== MES18, Methylesterase 18 in Arabidopsis thaliana ==

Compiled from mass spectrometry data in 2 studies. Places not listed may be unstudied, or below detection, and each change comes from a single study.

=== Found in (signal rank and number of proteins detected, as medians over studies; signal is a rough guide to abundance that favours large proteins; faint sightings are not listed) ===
• whole plant: no. 3100 of 10000 (1 study)

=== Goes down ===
• pNHP1 line vs wild type, in leaves of 28-day-old Arabidopsis thaliana plants: 2.1x (n=3)
• pNHP2 line vs wild type, in leaves of 28-day-old Arabidopsis thaliana plants: 2.6x (n=3)